Fbl6 (F-box and leucine-rich repeat protein 6, isoform A), Drosophila melanogaster [Q494G8]

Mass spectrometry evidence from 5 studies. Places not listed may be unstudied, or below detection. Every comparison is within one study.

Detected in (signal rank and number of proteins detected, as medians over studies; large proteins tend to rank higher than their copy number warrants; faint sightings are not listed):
head  no. 1900 of 5300 (3 studies, 800 to 2500)
prepupa  no. 2300 of 6900 (1 study)
larva  no. 2500 of 5000 (1 study)
S2R+ cells  no. 2500 of 4200 (1 study)